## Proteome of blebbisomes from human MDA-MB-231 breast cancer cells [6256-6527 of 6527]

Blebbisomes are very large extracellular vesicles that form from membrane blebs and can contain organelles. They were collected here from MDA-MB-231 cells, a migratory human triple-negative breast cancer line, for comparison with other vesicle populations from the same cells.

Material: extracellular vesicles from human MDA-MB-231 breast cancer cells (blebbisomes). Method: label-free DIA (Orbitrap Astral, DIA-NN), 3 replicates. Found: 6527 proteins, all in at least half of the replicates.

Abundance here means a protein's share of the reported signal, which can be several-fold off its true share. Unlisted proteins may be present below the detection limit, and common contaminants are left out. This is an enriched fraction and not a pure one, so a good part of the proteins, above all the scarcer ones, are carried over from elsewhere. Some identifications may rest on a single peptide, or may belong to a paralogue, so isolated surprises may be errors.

gene name	amount (ppm)	seen in	known location
ACHE	2	2/3	synapse and secreted
RNGTT	2	2/3	nucleus
HAUS7	2	3/3	cytoplasm and cytoskeleton
RPL36AL	2	3/3	cytoplasm
AGO3	2	3/3	cytoplasm and p-body
ABHD3	2	2/3	membrane
SDHAF4	2	3/3	mitochondrion
RCOR1	2	3/3	nucleus
DDA1	2	3/3	
HDGFL3	2	2/3	nucleus
LUC7L	2	3/3	
P2RY2	2	3/3	cell membrane
TMEM154	2	3/3	membrane
MAPK9	2	3/3	cytoplasm and nucleus
SPRY1	2	3/3	cytoplasm and membrane
MAP4K2	1.9	3/3	cytoplasm and basolateral cell membrane
TFPI2	1.9	3/3	secreted
GAN	1.9	3/3	cytoplasm and cytoskeleton
TM4SF1	1.9	3/3	membrane
KIFC3	1.9	3/3	cell junction and adherens junction
SARNP	1.9	3/3	nucleus
MELK	1.9	2/3	cell membrane
INTS2	1.9	3/3	nucleus and cytoplasm
PTMA	1.9	3/3	nucleus
SLTM	1.9	3/3	nucleus
PIK3CD	1.9	2/3	cytoplasm
BTN2A2	1.9	2/3	membrane
STK38L	1.9	3/3	cytoplasm and cytoskeleton
SMC6	1.9	3/3	nucleus and chromosome
CELSR2	1.9	3/3	cell membrane
HOMER2	1.9	2/3	cytoplasm and cell membrane
ABCB9	1.9	3/3	lysosome
NIPA2	1.9	3/3	cell membrane and early endosome
SIN3B	1.9	3/3	nucleus
TAGLN3	1.9	3/3	
DHX37	1.9	3/3	nucleus and nucleolus
DYNC1I1	1.8	3/3	cytoplasm and chromosome
ALKBH4	1.8	2/3	cytoplasm and nucleus
ARHGEF5	1.8	3/3	cytoplasm and nucleus
MAP7D1	1.8	3/3	cytoplasm and cytoskeleton
GARRE1	1.8	3/3	cytoplasm and p-body
MED27	1.8	2/3	nucleus
PBRM1	1.8	3/3	nucleus
TRMT1L	1.8	3/3	nucleus and nucleolus
RDH10	1.8	3/3	microsome membrane and endoplasmic reticulum
EBI3	1.8	3/3	secreted
BARGIN	1.8	2/3	cell membrane and cytoplasm
ALS2	1.8	2/3	
AIRIM	1.8	2/3	nucleus and cytoplasm
RBPJ	1.8	3/3	nucleus and cytoplasm
MED8	1.8	3/3	nucleus
DMAP1	1.8	3/3	nucleus and cytoplasm
DVL1	1.8	3/3	cell membrane and cytoplasm
SMARCA2	1.8	2/3	nucleus
SMIM29	1.7	3/3	membrane
YY1	1.7	3/3	nucleus
GRK5	1.7	2/3	cytoplasm and nucleus
TRMT61A	1.7	3/3	nucleus
ZCCHC8	1.7	3/3	nucleus and nucleoplasm
ACTMAP	1.7	3/3	cytoplasm
STX17	1.7	3/3	endoplasmic reticulum and smooth endoplasmic reticulum membrane
EPPK1	1.7	3/3	cytoplasm and cytoskeleton
EHD3	1.7	2/3	recycling endosome membrane and cell membrane
SLC6A8	1.7	2/3	cell membrane and apical cell membrane
BUD23	1.7	2/3	nucleus and nucleoplasm
SARDH	1.7	3/3	mitochondrion
FGFRL1	1.7	3/3	membrane
TRMT11	1.7	3/3	cytoplasm
GPR155	1.7	2/3	lysosome
SPN	1.7	3/3	membrane and cell projection
E2F4	1.7	3/3	nucleus
HUS1	1.7	3/3	nucleus and cytoplasm
UNC119	1.7	3/3	cytoplasm and cytoskeleton
AADAT	1.7	2/3	mitochondrion
ACKR3	1.7	3/3	cell membrane and early endosome
IMP4	1.7	2/3	nucleus and nucleolus
MAU2	1.7	3/3	nucleus and nucleoplasm
MB21D2	1.7	3/3	
FIP1L1	1.7	3/3	nucleus
MED4	1.7	2/3	nucleus
GTF2F1	1.7	3/3	nucleus
USP16	1.7	3/3	nucleus and cytoplasm
PEX19	1.6	3/3	cytoplasm and peroxisome
SMIM1	1.6	3/3	cell membrane
GJA3	1.6	3/3	cell membrane and cell junction
CSTF2T	1.6	3/3	nucleus
SELENON	1.6	3/3	endoplasmic reticulum
PGK2	1.6	3/3	cytoplasm
PPAN	1.6	3/3	nucleus and nucleolus
CSPG5	1.6	2/3	cell membrane and synaptic cell membrane
ALDH1L1	1.6	3/3	cytoplasm and cytosol
SMYD4	1.6	3/3	nucleus and cytoplasm
RNASEH2C	1.6	3/3	nucleus
MED10	1.6	2/3	nucleus
XPC	1.6	3/3	nucleus and chromosome
TSPAN1	1.6	3/3	cell membrane and lysosome
PNO1	1.6	3/3	nucleus and nucleolus
CFDP1	1.6	2/3	chromosome and centromere
RASSF7	1.6	2/3	cytoplasm and cytoskeleton
OXTR	1.5	2/3	cell membrane
RBM3	1.5	2/3	nucleus and cytoplasm
MANEA	1.5	2/3	Golgi
PPL	1.5	2/3	cell junction and desmosome
ATP7B	1.5	3/3	Golgi and late endosome
KCTD20	1.5	3/3	cytoplasm
NFKBIE	1.5	3/3	cytoplasm
MYO1D	1.5	3/3	cytoplasm and perikaryon
IRAK2	1.5	3/3	
EPB41L4B	1.5	3/3	cytoplasm and cell junction
CENPV	1.5	3/3	chromosome and centromere
LYSMD3	1.5	2/3	cell membrane and Golgi
SEMA4D	1.5	3/3	cell membrane
RRAD	1.5	3/3	cell membrane
GATAD2B	1.5	2/3	nucleus and chromosome
MAP3K5	1.5	3/3	cytoplasm and endoplasmic reticulum
POP4	1.5	2/3	nucleus and nucleolus
CFI	1.5	3/3	secreted and extracellular space
PFKFB3	1.5	3/3	
PARP16	1.5	2/3	endoplasmic reticulum
MLPH	1.5	2/3	cytoplasm
MICALL2	1.5	3/3	cell membrane and cell junction
PHYH	1.4	3/3	peroxisome
CSRP2	1.4	3/3	nucleus
JPT2	1.4	3/3	cytoplasm and nucleus
NCOA7	1.4	3/3	nucleus
SCD5	1.4	3/3	endoplasmic reticulum
RNF217	1.4	3/3	membrane and cytoplasm
PPP1R15B	1.4	3/3	
CFP	1.4	3/3	secreted
AMY1B	1.4	2/3	secreted
MFAP1	1.4	2/3	nucleus
CLDN7	1.4	3/3	cell membrane and basolateral cell membrane
PARP10	1.4	2/3	nucleus and nucleolus
SLC35G2	1.4	3/3	cell membrane and cytoplasmic vesicle
ZFTRAF1	1.4	3/3	cytoplasm and perinuclear region
ATP5F1E	1.4	3/3	mitochondrion
GABPA	1.4	3/3	nucleus
CBX5	1.4	3/3	nucleus and chromosome
BSDC1	1.4	3/3	
LY75	1.3	3/3	membrane
SLC49A3	1.3	3/3	membrane
ZNF865	1.3	2/3	nucleus
SEMA3F	1.3	2/3	secreted
MYH8	1.3	2/3	cytoplasm and myofibril
GJB3	1.3	2/3	cell membrane and cell junction
NVL	1.3	3/3	nucleus and nucleoplasm
TSPAN17	1.3	3/3	cell membrane
GLYCTK	1.3	2/3	cytoplasm and mitochondrion
CRIP2	1.3	2/3	
CD2BP2	1.3	2/3	cytoplasm and nucleus
RNF121	1.3	3/3	endoplasmic reticulum
MUC5AC	1.3	2/3	secreted
PHLPP1	1.3	2/3	cytoplasm and membrane
TRAF3	1.3	2/3	cytoplasm and endosome
SRPX2	1.3	3/3	secreted and cytoplasm
NSD2	1.3	3/3	nucleus and chromosome
LAMA2	1.2	2/3	secreted and extracellular space
ADIPOR1	1.2	2/3	cell membrane
TULP3	1.2	3/3	nucleus and cell membrane
MTAP	1.2	2/3	cytoplasm and nucleus
DUS3L	1.2	3/3	
SUZ12	1.2	2/3	nucleus
SHROOM2	1.2	3/3	apical cell membrane and cell junction
MPO	1.2	2/3	lysosome
GPN1	1.2	3/3	cytoplasm and nucleus
TICAM2	1.2	3/3	cytoplasm and Golgi
TONSL	1.2	2/3	nucleus and chromosome
GPCPD1	1.2	3/3	cytoplasm and cytosol
ZER1	1.2	3/3	
MNAT1	1.2	2/3	nucleus
NCOR1	1.2	2/3	nucleus
SIRT6	1.2	2/3	nucleus and chromosome
TNIK	1.2	2/3	nucleus and cytoplasm
ARHGAP39	1.1	2/3	nucleus
ELOVL6	1.1	3/3	endoplasmic reticulum
PPIG	1.1	2/3	nucleus
HYCC2	1.1	2/3	cytoplasm and cytosol
PRKACA	1.1	2/3	cytoplasm and cell membrane
PLXNA3	1.1	2/3	cell membrane
AKT1	1.1	2/3	cytoplasm and nucleus
MBD3	1.1	2/3	nucleus and chromosome
DMD	1.1	3/3	cell membrane and sarcolemma
PIN1	1.1	3/3	nucleus and cytoplasm
SH3RF2	1.1	3/3	nucleus
CLDN2	1.1	3/3	cell junction and tight junction
WDR91	1.1	3/3	early endosome membrane and late endosome membrane
FRMD5	1.1	2/3	membrane and cell junction
IRS1	1.1	2/3	cytoplasm and nucleus
SPARC	1.1	2/3	secreted and extracellular space
WDR25	1.1	2/3	
PPM1B	1	2/3	cytoplasm and cytosol
VPS54	1	2/3	Golgi and membrane
PHLDA3	1	2/3	cytoplasm and membrane
ABLIM3	1	3/3	cytoplasm
PARVB	1	2/3	cell junction and focal adhesion
IL32	1	3/3	secreted
LACC1	1	2/3	cytoplasm and nucleus
STBD1	1	2/3	preautophagosomal structure membrane and endoplasmic reticulum
TBPL1	1	3/3	cytoplasm and nucleus
TNXB	1	2/3	secreted and extracellular space
NOSIP	0.99	3/3	cytoplasm and nucleus
MRAS	0.99	3/3	cell membrane
FN3K	0.99	3/3	
CA9	0.98	3/3	nucleus and nucleolus
USF1	0.98	2/3	nucleus
ZRANB2	0.97	2/3	nucleus
TUBA3E	0.97	2/3	cytoplasm and cytoskeleton
LENG8	0.96	2/3	
PCDHB9	0.94	3/3	cell membrane
HSCB	0.92	2/3	cytoplasm and mitochondrion
TAF7	0.91	2/3	nucleus
PTEN	0.9	2/3	cytoplasm and nucleus
NELFE	0.89	2/3	nucleus and chromosome
KDM1B	0.88	2/3	nucleus and chromosome
PHAF1	0.87	2/3	cytoplasm and preautophagosomal structure
PKN3	0.87	2/3	nucleus and cytoplasm
TASOR	0.87	3/3	nucleus and chromosome
PPP1R14B	0.83	3/3	cytoplasm
DRAM2	0.8	3/3	lysosome and photoreceptor inner segment
CDC42EP4	0.8	2/3	endomembrane system and cytoplasm
PTGER4	0.8	2/3	cell membrane
DDHD2	0.8	3/3	cytoplasm and cytosol
CYB5D2	0.79	2/3	secreted
FBXO30	0.79	2/3	
RMI1	0.78	2/3	nucleus
CROT	0.77	2/3	peroxisome
PTK2B	0.76	2/3	cytoplasm and perinuclear region
AKAP5	0.74	2/3	postsynaptic recycling endosome membrane and cell projection
GINS3	0.73	3/3	nucleus and chromosome
PM20D1	0.73	2/3	secreted
TOX4	0.73	2/3	nucleus and chromosome
SOS2	0.71	2/3	
MBD2	0.7	2/3	nucleus and chromosome
SLC35E4	0.69	3/3	membrane
MXRA8	0.69	2/3	cell membrane and cell junction
ZNF326	0.69	3/3	nucleus
SERPINA5	0.69	2/3	secreted and extracellular space
CDH2	0.68	2/3	cell membrane and sarcolemma
TPX2	0.68	2/3	nucleus and cytoplasm
MUC4	0.67	2/3	cell membrane and secreted
XYLB	0.67	2/3	
SPHK2	0.66	3/3	cytoplasm and nucleus
TDP1	0.65	2/3	nucleus and cytoplasm
POLB	0.65	3/3	nucleus and cytoplasm
TMEM38A	0.64	3/3	sarcoplasmic reticulum membrane and nucleus
CMTM3	0.63	3/3	membrane
JUND	0.63	2/3	nucleus
PDGFRL	0.61	2/3	secreted
MANBAL	0.59	2/3	membrane
INPP5B	0.59	2/3	cytoplasm and cytosol
TAF5	0.58	2/3	nucleus
ODF2	0.58	2/3	cytoplasm and cytoskeleton
MAFF	0.57	3/3	nucleus
METTL1	0.57	2/3	nucleus
PRICKLE3	0.56	2/3	cytoplasm and cell membrane
ANKLE2	0.53	2/3	endoplasmic reticulum
PCDH1	0.52	2/3	cell junction and cell membrane
ARHGEF26	0.52	2/3	cell projection and ruffle
TRIM44	0.52	2/3	
ANK2	0.49	2/3	cytoplasm and cytoskeleton
VPS37D	0.48	2/3	late endosome membrane
CDK12	0.48	2/3	nucleus
SLC16A2	0.46	2/3	cell membrane and apical cell membrane
EEF2K	0.46	2/3	
TSPAN2	0.37	2/3	membrane
MIER1	0.35	2/3	nucleus and cytoplasm
SZRD1	0.33	2/3	
STN1	0.31	2/3	nucleus and chromosome
MRGBP	0.26	2/3	nucleus
ALDH1A3	0.25	2/3	cytoplasm
NUCKS1	0.24	3/3	nucleus and chromosome
TSEN15	0.21	2/3	nucleus and nucleolus